== Positive regulator of sigma E, RseC/MucC (ZMO1841), Zymomonas mobilis ==

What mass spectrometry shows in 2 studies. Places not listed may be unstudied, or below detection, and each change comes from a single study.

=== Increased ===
Zymomonas mobilis ZM4 cells grown in rich medium with glucose; aerobic vs anaerobic growth, rich medium, growth phase: quantified only in RMG aerobic growth (n=3)
anaerobic minimal-medium cultures of Zymomonas mobilis ZM4 grown on glucose; 6 h vs first sample during ammonium-limited shift to N2 fixation: 2x (n=3)

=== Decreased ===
anaerobic minimal-medium cultures of Zymomonas mobilis ZM4 grown on glucose; 15 mM NH4Cl added for 60 min vs N2-fixing control without ammonium: 1.7x (n=2)
anaerobic minimal-medium cultures of Zymomonas mobilis ZM4 grown on glucose; 15 mM NH4Cl added for 120 min vs N2-fixing control without ammonium: 1.9x (n=2)